**Ethyl sulfate**

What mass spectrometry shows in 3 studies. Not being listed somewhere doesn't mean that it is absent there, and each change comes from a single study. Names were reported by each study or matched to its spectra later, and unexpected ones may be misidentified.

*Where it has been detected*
* urine (Homo sapiens): 2 studies
* intestinal lumen (Homo sapiens): 1 study
* stool (Homo sapiens): 1 study